# Schizosaccharomyces pombe pam17, Presequence translocated-associated motor subunit pam17, mitochondrial [O94539]

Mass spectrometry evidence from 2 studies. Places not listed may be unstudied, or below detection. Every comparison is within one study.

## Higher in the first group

- Schizosaccharomyces pombe whole-cell lysates; phosphate-free medium for 4 h vs before starvation: 1.4-fold
- Schizosaccharomyces pombe whole-cell lysates; phosphate-free medium for 8 h vs before starvation: 1.5-fold
- Schizosaccharomyces pombe whole-cell lysates; phosphate-free medium for 12 h vs before starvation: 1.5-fold
- Schizosaccharomyces pombe whole-cell lysates; phosphate-free medium for 24 h vs before starvation: 1.9-fold

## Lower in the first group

- fission yeast p41-nmt1:slp1 cells grown in EMM; thiamine (5 h, slp1 repression) vs 0 h: 4.2-fold (n=4)